## Rattus norvegicus Gclc – Glutamate--cysteine ligase catalytic subunit

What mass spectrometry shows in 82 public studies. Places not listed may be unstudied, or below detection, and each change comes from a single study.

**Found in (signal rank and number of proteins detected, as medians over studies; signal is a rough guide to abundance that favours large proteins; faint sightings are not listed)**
urine | #66 of 1900 (1 study)
kidney | #99 of 4000 (6 studies, 15 to 580)
INS-1 cells | #470 of 5000 (1 study)
kidney tubules | #540 of 5900 (1 study)
lateral septum | #600 of 3800 (1 study)
cerebrospinal fluid | #320 of 990 (1 study)
cerebellar white matter | #860 of 4900 (1 study)
NR8383 cells | #760 of 3700 (2 studies, 720 to 800)
PC12 cells | #790 of 3600 (3 studies, 690 to 840)
liver | #750 of 3000 (14 studies, middle half 580 to 850)
frontal cortex | #1100 of 5800 (2 studies, 790 to 1300)
cerebellum molecular layer | #1000 of 5100 (1 study)
cortical neurons | #1100 of 4700 (1 study)
neurointermediate lobe of pituitary | #1400 of 7400 (2 studies, 1300 to 1400)
medial amygdala | #1200 of 4500 (1 study)
primary hepatocytes | #900 of 2200 (1 study)
heart primordium | #1700 of 7200 (1 study)
glomerulus | #1600 of 6200 (1 study)
NR8383 macrophages | #750 of 1300 (1 study)
primitive heart tube | #1900 of 7100 (1 study)
blood | #820 of 1400 (1 study)
oligodendrocyte precursor cells | #1300 of 3400 (1 study)
spleen | #1100 of 2600 (1 study)
spinal cord | #1800 of 5500 (4 studies, 1300 to 2200)
right atrium | #1900 of 5700 (1 study)
C6 cells | #910 of 1300 (1 study)
nucleus accumbens | #1900 of 5900 (2 studies, 1200 to 2600)
hippocampus | #1800 of 4800 (7 studies, 910 to 1800)
right ventricle | #1900 of 5300 (1 study)
astrocytes | #1600 of 3700 (1 study)
trigeminal ganglion | #1800 of 4800 (1 study)
testis | #1500 of 3000 (4 studies, 1300 to 2700)
lung | #2000 of 5100 (3 studies, 1300 to 2700)
prostate | #1700 of 3900 (1 study)
neocortex | #1700 of 3300 (1 study)
left atrium | #2200 of 5600 (1 study)
submandibular gland | #2100 of 4700 (1 study)
brain | #1700 of 3200 (9 studies, middle half 1300 to 1900)
cardiomyocytes | #2000 of 4000 (3 studies, 1800 to 2800)
cerebral cortex | #2100 of 3900 (1 study)
cardiomyocyte-neuron co-culture | #1700 of 2500 (1 study)
INS-1 832/13 cells | #1900 of 3200 (1 study)
left ventricle | #2600 of 5400 (1 study)
RCS cells | #2100 of 3400 (1 study)
spermatids | #2300 of 4200 (1 study)
cardiac fibroblasts | #1900 of 2800 (1 study)
Sertoli cells | #2400 of 4400 (1 study)
spermatocytes | #2500 of 4300 (1 study)
heart left ventricle | #2300 of 3600 (2 studies, 2100 to 2400)
heart | #2600 of 4500 (6 studies, 1100 to 4500)
cultured neuronal cells | #3200 of 6300 (1 study)
medial prefrontal cortex | #2800 of 4500 (1 study)
bone marrow mesenchymal stromal cells | #3700 of 7300 (1 study)
INS-1E cells | #5300 of 10000 (1 study)

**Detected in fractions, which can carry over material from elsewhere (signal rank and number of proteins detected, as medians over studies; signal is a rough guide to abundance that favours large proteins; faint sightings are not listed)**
juxtamedullary renal cortex, depleted of abundant proteins | #6 of 1500 (1 study)
outer renal cortex, depleted of abundant proteins | #25 of 1500 (1 study)
urine, extracellular vesicles | #25 of 410 (1 study)
frontal cortex, synaptosomes | #1800 of 6700 (1 study)

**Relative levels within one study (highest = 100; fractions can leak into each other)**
kidney 100, liver 7, brain 2, spleen 1, down to skeletal muscle 1
kidney 100, testis 1, lung 1
kidney 100, liver 44, testis 21, brain 18
angiotumoroids 100, microvascular fragment spheroids 91, tumor cell spheroids 42
fractions of INS-1E cells: cytoplasm 100, whole 37

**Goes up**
angiotumoroid (tumor cells plus microvascular fragments) vs tumor cell spheroid, in angiotumoroids of primary rat breast tumor cells co-cultured with adipose-derived microvascular fragments in low-attachment culture vs spheroids of primary rat breast tumor cells grown in low-attachment culture: 2.3-fold (n=4)
4 h after 13.5 min ischemia-reperfusion vs early time point, without preconditioning, in left ventricular myocardium of adult male Sprague-Dawley rats: 1.4-fold (n=8)
ATG5 knockout vs wild type, in rat PC12 cells (total cell lysate): 2.2-fold (n=3)

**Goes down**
bile acid diet (1% w/w, 10 days) vs control diet, in colonic epithelial cells isolated from male Wistar Munich rats: 1.4-fold (n=5)

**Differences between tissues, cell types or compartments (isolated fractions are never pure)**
brain vs liver, in Rattus norvegicus: 2.3-fold lower (n=3)
defect callus with scaffold vs contralateral bone, diabetic rats, 21 days, in femoral bone tissue of rats: 1.8-fold lower (n=4)
cytoplasm vs total lysate, in Rattus norvegicus INS-1E cells: 2.1-fold higher (n=3)
membrane fraction vs total lysate, in Rattus norvegicus INS-1E cells: quantified only in total (n=3)
nucleus vs total lysate, in Rattus norvegicus INS-1E cells: quantified only in total (n=3)
kidney vs lung, in Rattus norvegicus: 95-fold higher (n=8, technical repeats)
tubules vs glomeruli, after ex vivo perifusion, in Rattus norvegicus: 6.9-fold higher (n=3)
liver vs brain, in Rattus norvegicus: 3.8-fold higher (n=8, technical repeats)
lung vs kidney, in Rattus norvegicus: 95-fold lower (n=4)
testis vs liver, both fresh frozen, in Rattus norvegicus: 2.4-fold lower (n=4)
testis vs kidney, in Rattus norvegicus: 83-fold lower (n=4)
testis vs liver, in Rattus norvegicus: 2-fold lower (n=3)